Bos taurus COL14A1 Collagen type XIV alpha 1 chain

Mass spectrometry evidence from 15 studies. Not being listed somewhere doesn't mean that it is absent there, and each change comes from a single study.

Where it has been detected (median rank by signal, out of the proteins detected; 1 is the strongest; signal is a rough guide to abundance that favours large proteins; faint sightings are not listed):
- rumen epithelium	no. 35 of 3000 (1 study)
- arcuate nucleus	no. 49 of 4300 (1 study)
- anterior pituitary	no. 65 of 3800 (1 study)
- testis	no. 170 of 4400 (1 study)
- cottage cheese (microbial community with Bos taurus)	no. 130 of 700 (1 study)
- corpus luteum	no. 210 of 1700 (1 study)
- milk (Bos mutus with Bos taurus)	no. 110 of 410 (1 study)
- milk	no. 150 of 410 (2 studies, 130 to 170)
- kefir (microbial community with Bos taurus)	no. 180 of 390 (1 study)
- yogurt (microbial community with Bos taurus)	no. 240 of 580 (1 study)
- skeletal muscle	no. 330 of 940 (1 study)
- kidney	no. 990 of 5200 (1 study)
- submandibular gland	no. 1000 of 3100 (1 study)
- endometrial epithelial cells	no. 1000 of 1700 (1 study)
- milk somatic cells	no. 1000 of 1500 (1 study)
- myoblasts	no. 3200 of 4800 (1 study)

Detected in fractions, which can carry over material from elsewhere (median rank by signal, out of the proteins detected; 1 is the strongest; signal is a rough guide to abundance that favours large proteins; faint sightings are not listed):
- ovarian medulla, decellularized extracellular matrix	no. 27 of 2200 (1 study)
- ovarian cortex, decellularized extracellular matrix	no. 33 of 1900 (1 study)
- articular cartilage, culture medium	no. 20 of 470 (1 study)
- oviduct, decellularized extracellular matrix	no. 55 of 2500 (1 study)
- endometrium, decellularized extracellular matrix	no. 120 of 1900 (1 study)

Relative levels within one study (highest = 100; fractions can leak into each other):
- ovarian medulla decellularized extracellular matrix 100, ovarian cortex decellularized extracellular matrix 62, oviduct decellularized extracellular matrix 32, endometrium decellularized extracellular matrix 10

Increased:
- corpus luteum of German Fleckvieh dairy cows | estrous cycle day >18 vs day 13-17 (regression) | 4.7× (n=8)
- primary bovine myoblast lines derived from skeletal muscle and expanded in culture | conventional differentiation medium vs undifferentiated myoblasts in myoblast medium | 2.9× (n=2)

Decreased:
- culture medium of knee articular cartilage explants from 1-2-week-old calves | TNFα/IL-6/sIL-6R cytokines vs untreated | 1.5× (n=3)
- culture medium of knee articular cartilage explants from 1-2-week-old calves | dexamethasone vs untreated | 2.4× (n=3)
- culture medium of knee articular cartilage explants from 1-2-week-old calves | dexamethasone vs none, both after mechanical injury | 1.6× (n=3)

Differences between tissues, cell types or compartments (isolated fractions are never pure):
- Bos taurus decellularized extracellular matrix | endometrium vs oviduct | 3.2× lower (n=10)